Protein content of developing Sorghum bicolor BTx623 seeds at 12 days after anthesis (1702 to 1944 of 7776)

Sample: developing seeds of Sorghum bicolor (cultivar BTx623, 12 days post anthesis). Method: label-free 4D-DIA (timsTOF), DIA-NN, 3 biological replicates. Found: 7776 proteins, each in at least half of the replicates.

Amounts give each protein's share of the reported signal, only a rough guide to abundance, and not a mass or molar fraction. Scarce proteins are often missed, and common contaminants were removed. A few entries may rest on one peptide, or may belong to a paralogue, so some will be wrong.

• SORBI_3007G197100 (Uncharacterized protein) | 97 ppm
• SORBI_3002G253500 (FAD dependent oxidoreductase domain-containing protein) | 97 ppm
• SORBI_3008G063500 (Photosystem I reaction center subunit N, chloroplastic) | 97 ppm
• SORBI_3006G211900 (Probable cinnamyl alcohol dehydrogenase) | 97 ppm
• SORBI_3003G327700 (Cysteine proteinase inhibitor) | 97 ppm
• SORBI_3007G092200 (aspartate carbamoyltransferase) | 97 ppm
• SORBI_3005G033000 (ribose-5-phosphate isomerase) | 97 ppm
• SORBI_3006G194900 (Pectinesterase inhibitor domain-containing protein) | 97 ppm
• SORBI_3001G336050 (Uncharacterized protein) | 97 ppm
• SORBI_3010G204600 (Uncharacterized protein) | 97 ppm
• SORBI_3001G203900 (Thioredoxin domain-containing protein) | 96 ppm
• SORBI_3007G184500 (Methionine aminopeptidase 2) | 96 ppm
• SORBI_3002G137300 (Uncharacterized protein) | 96 ppm
• SORBI_3001G541100 (SRP54-type proteins GTP-binding domain-containing protein) | 96 ppm
• SORBI_3007G074500 (4-aminobutyrate--pyruvate transaminase) | 96 ppm
• SORBI_3001G365200 (Branched-chain-amino-acid aminotransferase-like protein 1) | 96 ppm
• SORBI_3003G200800 (V-type proton ATPase subunit) | 96 ppm
• SORBI_3010G188000 (SNU114 homolog) | 96 ppm
• SORBI_3009G046600 (Stress-related protein) | 96 ppm
• SORBI_3001G166600 (Probable N-acetyl-gamma-glutamyl-phosphate reductase, chloroplastic) | 96 ppm
• SORBI_3009G164100 (E2 ubiquitin-conjugating enzyme) | 96 ppm
• SORBI_3008G062400 (3'(2'),5'-bisphosphate nucleotidase) | 96 ppm
• SORBI_3004G257700 (Peptidase A1 domain-containing protein) | 96 ppm
• SORBI_3006G211800 (Coatomer subunit epsilon) | 96 ppm
• SORBI_3002G388100 (Uncharacterized protein) | 96 ppm
• SORBI_3003G355200 (mannose-1-phosphate guanylyltransferase) | 96 ppm
• SORBI_3002G159300 (Ferrochelatase) | 96 ppm
• SORBI_3003G291400 (6-phosphogluconate dehydrogenase NADP-binding domain-containing protein) | 95 ppm
• SORBI_3003G303900 (4-coumarate--CoA ligase) | 95 ppm
• SORBI_3007G140600 (MIR domain-containing protein) | 95 ppm
• SORBI_3010G109500 (Cyanobacterial aminoacyl-tRNA synthetase CAAD domain-containing protein) | 95 ppm
• SORBI_3004G152800 (3-oxoacyl-[acyl-carrier-protein] reductase) | 95 ppm
• SORBI_3006G248400 (glucose-6-phosphate 1-epimerase) | 95 ppm
• SORBI_3008G050700 (signal peptidase I) | 95 ppm
• SORBI_3007G009100 (Enoyl reductase (ER) domain-containing protein) | 95 ppm
• SORBI_3009G253800 (Peptidase A1 domain-containing protein) | 95 ppm
• SORBI_3004G272900 (Survival Motor Neuron Gemin2-binding domain-containing protein) | 95 ppm
• SORBI_3006G006100 (Uncharacterized protein) | 95 ppm
• SORBI_3001G280000 (Serine carboxypeptidase-like 19) | 95 ppm
• SORBI_3009G070700 (Acid phosphatase) | 95 ppm
• SORBI_3002G414600 (HIG1 domain-containing protein) | 95 ppm
• SORBI_3002G193000 (Protein EARLY FLOWERING 4 domain-containing protein) | 95 ppm
• SORBI_3010G143500 (Uncharacterized protein) | 94 ppm
• SORBI_3007G048700 (Band 7 domain-containing protein) | 94 ppm
• SORBI_3001G216200 (Nascent polypeptide-associated complex subunit beta) | 94 ppm
• SORBI_3004G336300 (AP-1 complex subunit gamma) | 94 ppm
• SORBI_3001G093000 (Uncharacterized protein) | 94 ppm
• SORBI_3001G343000 (Reticulon-like protein) | 94 ppm
• SORBI_3006G053000 (HMA domain-containing protein) | 94 ppm
• SORBI_3001G220300 (EF-hand domain-containing protein) | 94 ppm
• SORBI_3003G105700 (PH domain-containing protein) | 94 ppm
• SORBI_3009G191200 (40S ribosomal protein S15) | 94 ppm
• SORBI_3008G145800 (Nucleobase-ascorbate transporter 3) | 94 ppm
• SORBI_3004G159000 (Cytochrome b-c1 complex subunit Rieske, mitochondrial) | 94 ppm
• RS34 (Arginine/serine-rich splicing factor RS34) | 94 ppm
• SORBI_3002G134400 (uridine nucleosidase) | 93 ppm
• SORBI_3002G231500 (Phosphoribosylaminoimidazole-succinocarboxamide synthase, chloroplastic) | 93 ppm
• SORBI_3004G002100 (Extra-large guanine nucleotide-binding protein 3) | 93 ppm
• SORBI_3010G114700 (Heat shock factor binding protein) | 93 ppm
• SORBI_3001G126900 (Oleosin) | 93 ppm
• SORBI_3003G085000 (SUF system FeS cluster assembly SufBD core domain-containing protein) | 93 ppm
• SORBI_3002G299200 (Uncharacterized protein) | 93 ppm
• SORBI_3001G380600 (Nardilysin-like) | 93 ppm
• SORBI_3004G086600 (AAA+ ATPase domain-containing protein) | 93 ppm
• SORBI_3004G265900 (Carbamoyl phosphate synthase small chain, chloroplastic) | 93 ppm
• SORBI_3010G083500 (demethylphylloquinone reductase) | 93 ppm
• SORBI_3008G070700 (XS domain-containing protein) | 93 ppm
• SORBI_3007G173000 (Transmembrane 9 superfamily member) | 93 ppm
• SORBI_3004G019600 (Histone deacetylase complex subunit SAP18) | 93 ppm
• SORBI_3001G373800 (Nuclear cap-binding protein subunit 1) | 92 ppm
• SORBI_3009G009500 (Uncharacterized protein) | 92 ppm
• SORBI_3003G031200 (Translation machinery-associated protein 22) | 92 ppm
• SORBI_3005G168100 (ADP-ribosylation factor-like protein 5) | 92 ppm
• SORBI_3001G127200 (C3H1-type domain-containing protein) | 92 ppm
• SORBI_3010G269600 (RRM domain-containing protein) | 92 ppm
• SORBI_3006G013900 (DNA-directed RNA polymerase RBP11-like dimerisation domain-containing protein) | 92 ppm
• SORBI_3010G020100 (glucan endo-1,3-beta-D-glucosidase) | 92 ppm
• SORBI_3002G010700 (Peroxidase) | 92 ppm
• SORBI_3010G179700 (3-hydroxyisobutyryl-CoA hydrolase) | 92 ppm
• SORBI_3003G190400 (Uncharacterized protein) | 92 ppm
• SORBI_3010G205500 (H(+)-exporting diphosphatase) | 92 ppm
• SORBI_3001G026900 (CMP/dCMP-type deaminase domain-containing protein) | 91 ppm
• SORBI_3009G046700 (RanBD1 domain-containing protein) | 91 ppm
• SORBI_3009G057300 (Uncharacterized protein) | 91 ppm
• SORBI_3002G378000 (Amidase domain-containing protein) | 91 ppm
• SORBI_3001G143500 (PH domain-containing protein) | 91 ppm
• SORBI_3002G042600 (ubiquitinyl hydrolase 1) | 91 ppm
• SORBI_3003G017700 (DJ-1/PfpI domain-containing protein) | 91 ppm
• SORBI_3003G011800 (3-methyl-2-oxobutanoate hydroxymethyltransferase) | 91 ppm
• SORBI_3004G001400 (SKP1-like protein) | 91 ppm
• SORBI_3009G020500 (E3 UFM1-protein ligase 1 homolog) | 91 ppm
• SORBI_3003G258200 (Long-chain-fatty-acid--CoA ligase) | 91 ppm
• SORBI_3010G277600 (Photosystem II stability/assembly factor) | 91 ppm
• SORBI_3009G175800 (TF-B3 domain-containing protein) | 91 ppm
• SORBI_3001G134200 (Uncharacterized protein) | 91 ppm
• SORBI_3009G041800 (PROP1-like PPR domain-containing protein) | 91 ppm
• SORBI_3006G187100 (Uncharacterized protein) | 91 ppm
• SORBI_3004G203100 (Uncharacterized protein) | 90 ppm
• SORBI_3003G085900 (Galactose mutarotase N-terminal barrel domain-containing protein) | 90 ppm
• SORBI_3001G109300 (Adenylyl cyclase-associated protein) | 90 ppm
• SORBI_3003G390700 (Glycosyltransferase 61 catalytic domain-containing protein) | 90 ppm
• SORBI_3006G274200 (Peptidase A1 domain-containing protein) | 90 ppm
• SORBI_3002G332200 (PI31 proteasome regulator N-terminal domain-containing protein) | 90 ppm
• SORBI_3001G116000 (Dynamin-related protein 1C) | 90 ppm
• SORBI_3006G119200 (Amine oxidase) | 90 ppm
• SORBI_3010G270300 (Rhodanese domain-containing protein) | 90 ppm
• SORBI_3003G227100 (Beta-adaptin-like protein) | 90 ppm
• SORBI_3009G208100 (non-specific serine/threonine protein kinase) | 90 ppm
• SORBI_3008G032600 (Saposin B-type domain-containing protein) | 90 ppm
• SORBI_3009G130700 (TPM domain-containing protein) | 90 ppm
• SORBI_3006G148700 (Adenosine kinase) | 90 ppm
• SORBI_3002G027600 (non-specific serine/threonine protein kinase) | 89 ppm
• SORBI_3002G101300 (Uncharacterized protein) | 89 ppm
• SORBI_3001G461400 (Suppressor of forked domain-containing protein) | 89 ppm
• SORBI_3003G252300 (UspA domain-containing protein) | 89 ppm
• SORBI_3007G140300 (Dephospho-CoA kinase) | 89 ppm
• SORBI_3003G273600 (non-specific serine/threonine protein kinase) | 89 ppm
• SORBI_3002G378200 (MHD domain-containing protein) | 89 ppm
• SORBI_3001G505200 (Uncharacterized protein) | 89 ppm
• SORBI_3007G116700 (Enoyl reductase (ER) domain-containing protein) | 89 ppm
• SORBI_3004G325700 (Uncharacterized protein) | 89 ppm
• SORBI_3006G122300 (Glycoside hydrolase family 5 domain-containing protein) | 89 ppm
• SORBI_3001G518700 (Knottins-like domain-containing protein) | 89 ppm
• SORBI_3003G242900 (NAB domain-containing protein) | 89 ppm
• SORBI_3004G310500 (YbaK/aminoacyl-tRNA synthetase-associated domain-containing protein) | 89 ppm
• SORBI_3002G393600 (GDSL esterase/lipase) | 89 ppm
• SORBI_3006G083000 (non-specific serine/threonine protein kinase) | 89 ppm
• petB (Cytochrome b6) | 89 ppm
• SORBI_3002G393100 (Uncharacterized protein) | 89 ppm
• SORBI_3006G032300 (HECT-type E3 ubiquitin transferase) | 89 ppm
• SORBI_3001G361600 (Protein groES) | 89 ppm
• SORBI_3006G105300 (Uncharacterized protein) | 89 ppm
• SORBI_3007G161200 (DUF7794 domain-containing protein) | 88 ppm
• SORBI_3001G059100 (Glutamate dehydrogenase) | 88 ppm
• SORBI_3003G261100 (Uncharacterized protein) | 88 ppm
• SORBI_3004G004600 (BAG domain-containing protein) | 88 ppm
• SORBI_3003G442400 (eIF-4F 25 kDa subunit) | 88 ppm
• SORBI_3001G080800 (procollagen-proline 4-dioxygenase) | 88 ppm
• SORBI_3003G003200 (aminodeoxychorismate lyase) | 88 ppm
• SORBI_3002G370500 (U2A'/phosphoprotein 32 family A C-terminal domain-containing protein) | 88 ppm
• SORBI_3004G213000 (Tudor domain-containing protein) | 88 ppm
• SORBI_3009G208600 (Pistil-specific extensin-like protein) | 88 ppm
• SORBI_3010G012600 (Uncharacterized protein) | 88 ppm
• SORBI_3003G416400 (WD repeat domain phosphoinositide-interacting protein 3) | 88 ppm
• SORBI_3006G220800 (Aminomethyltransferase) | 88 ppm
• SORBI_3009G182200 (Sugar phosphate transporter domain-containing protein) | 88 ppm
• SORBI_3004G293700 (Peroxisomal biogenesis factor 19) | 88 ppm
• SORBI_3006G126900 (Nucleoporin autopeptidase) | 88 ppm
• SORBI_3001G049500 (RNA helicase) | 88 ppm
• SORBI_3003G354400 (Acyl-coenzyme A oxidase) | 88 ppm
• SORBI_3006G114400 (Glutaredoxin domain-containing protein) | 88 ppm
• SORBI_3003G250340 (Uncharacterized protein) | 88 ppm
• SORBI_3001G200700 (Uncharacterized protein) | 88 ppm
• SORBI_3010G072800 (Importin N-terminal domain-containing protein) | 88 ppm
• SORBI_3006G144500 (aldehyde oxygenase (deformylating)) | 88 ppm
• SORBI_3002G142900 (CCR4-NOT transcription complex subunit 10) | 88 ppm
• SORBI_3006G245700 (MPN domain-containing protein) | 88 ppm
• SORBI_3008G193300 (Sucrose transport protein SUT2) | 88 ppm
• SORBI_3001G371400 (NAC-A/B domain-containing protein) | 88 ppm
• SORBI_3003G188500 (RWD domain-containing protein) | 88 ppm
• SORBI_3003G257200 (Glabrous enhancer-binding protein-like DBD domain-containing protein) | 87 ppm
• SORBI_3002G189400 (4-coumarate--CoA ligase) | 87 ppm
• SORBI_3003G106400 (EXPERA domain-containing protein) | 87 ppm
• SORBI_3001G224200 (RRM domain-containing protein) | 87 ppm
• SORBI_3004G062400 (Sm protein F) | 87 ppm
• SORBI_3002G081600 (40S ribosomal protein S12) | 87 ppm
• SORBI_3001G542500 (1,3-beta-glucan synthase) | 87 ppm
• SORBI_3008G147000 (non-specific serine/threonine protein kinase) | 87 ppm
• SORBI_3003G233600 (Aspartyl aminopeptidase) | 87 ppm
• SORBI_3002G234300 (SAM-dependent MTase RsmB/NOP-type domain-containing protein) | 87 ppm
• SORBI_3008G112300 (Uncharacterized protein) | 87 ppm
• SORBI_3003G436800 (Peroxidase) | 87 ppm
• SORBI_3003G190800 (Uncharacterized protein) | 87 ppm
• SORBI_3001G220900 (NECAP PHear domain-containing protein) | 86 ppm
• SORBI_3009G162200 (peptidylprolyl isomerase) | 86 ppm
• SORBI_3007G195500 (Uncharacterized protein) | 86 ppm
• SORBI_3009G199700 (Uncharacterized protein) | 86 ppm
• SORBI_3010G053800 (AP-1 complex subunit gamma) | 86 ppm
• SORBI_3001G309000 (Xyloglucan endotransglucosylase/hydrolase) | 86 ppm
• SORBI_3001G067100 (Ferredoxin--NADP reductase, chloroplastic) | 86 ppm
• SORBI_3004G249400 (3-ketoacyl-CoA synthase) | 86 ppm
• SORBI_3003G035500 (Phosphotransferase) | 86 ppm
• SORBI_3004G130800 (NAD-dependent epimerase/dehydratase domain-containing protein) | 86 ppm
• SORBI_3007G075250 (Knottins-like domain-containing protein) | 86 ppm
• SORBI_3002G271200 (UDP-glucose 4-epimerase) | 86 ppm
• SORBI_3004G242400 (Uncharacterized protein) | 86 ppm
• SORBI_3002G050200 (Protein FATTY ACID EXPORT 1, chloroplastic) | 86 ppm
• SORBI_3005G139300 (Amidase domain-containing protein) | 86 ppm
• SORBI_3001G013500 (Uncharacterized protein) | 86 ppm
• SORBI_3010G255600 (Maintenance of Photosystem II under High light 2 C-terminal domain-containing protein) | 86 ppm
• SORBI_3001G335500 (NTF2 domain-containing protein) | 86 ppm
• SORBI_3007G034900 (Uncharacterized protein) | 86 ppm
• SORBI_3009G224600 (t-SNARE coiled-coil homology domain-containing protein) | 86 ppm
• SORBI_3004G014100 (Sialyltransferase-like protein) | 86 ppm
• SORBI_3006G147700 (low-specificity L-threonine aldolase) | 85 ppm
• SORBI_3003G192000 (3'-5' exonuclease domain-containing protein) | 85 ppm
• SORBI_3005G070301 (DNA-directed RNA polymerase II 8.2 kDa polypeptide) | 85 ppm
• SORBI_3009G033600 (S-adenosylmethionine synthase) | 85 ppm
• SORBI_3002G055700 (GH18 domain-containing protein) | 85 ppm
• SORBI_3004G092700 (SHSP domain-containing protein) | 85 ppm
• SORBI_3001G518400 (Calcium-binding EF hand family protein) | 85 ppm
• SORBI_3008G156300 (pyridoxal kinase) | 85 ppm
• SORBI_3001G536000 (Actin-related protein 4) | 85 ppm
• SORBI_3002G293200 (Signal peptidase complex subunit 3) | 85 ppm
• SORBI_3002G241500 (Transcription factor CBF/NF-Y/archaeal histone domain-containing protein) | 85 ppm
• SORBI_3010G195301 (NAD-dependent epimerase/dehydratase domain-containing protein) | 85 ppm
• SORBI_3009G232900 (Uncharacterized protein) | 85 ppm
• SORBI_3001G079100 (DM2 domain-containing protein) | 85 ppm
• SORBI_3010G171100 (RRM domain-containing protein) | 85 ppm
• SORBI_3002G301900 (NADP-dependent oxidoreductase domain-containing protein) | 85 ppm
• SORBI_3001G352600 (DUF4057 domain-containing protein) | 85 ppm
• SORBI_3003G258900 (Matrin-type domain-containing protein) | 85 ppm
• SORBI_3001G417200 (ATP synthase subunit b', chloroplastic) | 85 ppm
• SORBI_3001G527000 (PsbP C-terminal domain-containing protein) | 84 ppm
• SORBI_3001G352800 (Proteasome subunit alpha type) | 84 ppm
• SORBI_3010G120300 (Uncharacterized protein) | 84 ppm
• SORBI_3003G365300 (PX domain-containing protein) | 84 ppm
• SORBI_3003G275300 (cytidine deaminase) | 84 ppm
• SORBI_3002G034500 (CSC1-like protein ERD4) | 84 ppm
• SORBI_3009G255800 (Eukaryotic translation initiation factor 5B) | 84 ppm
• SORBI_3001G072800 (MIP18 family-like domain-containing protein) | 84 ppm
• SORBI_3002G043600 (proline--tRNA ligase) | 84 ppm
• SORBI_3002G363200 (Saccharopine dehydrogenase NADP binding domain-containing protein) | 84 ppm
• SORBI_3004G160800 (Inositol polyphosphate multikinase) | 84 ppm
• SORBI_3002G250800 (Response regulatory domain-containing protein) | 84 ppm
• SORBI_3006G125900 (Elongator complex protein 3) | 84 ppm
• SORBI_3010G080200 (GOLD domain-containing protein) | 84 ppm
• SORBI_3002G343000 (Exocyst component Exo84 C-terminal domain-containing protein) | 84 ppm
• SORBI_3001G282500 (NADH dehydrogenase [ubiquinone] 1 alpha subcomplex subunit 12) | 84 ppm
• SORBI_3001G005600 (CBS domain-containing protein) | 84 ppm
• SORBI_3001G437801 (glucan endo-1,3-beta-D-glucosidase) | 84 ppm
• DHN2 (Dehydrin) | 84 ppm
• SORBI_3003G225100 (Uroporphyrinogen decarboxylase) | 84 ppm
• SORBI_3005G143100 (AB hydrolase-1 domain-containing protein) | 84 ppm
• SORBI_3003G149600 (FAD dependent oxidoreductase domain-containing protein) | 84 ppm
• SORBI_3001G193600 (Methionine gamma-lyase) | 84 ppm
• SORBI_3002G415900 (Acyl-CoA dehydrogenase family member 11) | 83 ppm
• SORBI_3002G065000 (Plasma membrane ATPase) | 83 ppm
• SORBI_3001G154100 (Uncharacterized protein) | 83 ppm
• SORBI_3003G089100 (Uncharacterized protein) | 83 ppm
• SORBI_3001G512300 (Uncharacterized protein) | 83 ppm
• Sb0019s004610 (CR-type domain-containing protein) | 83 ppm
• SORBI_3008G017200 (Aladin seven-bladed propeller domain-containing protein) | 83 ppm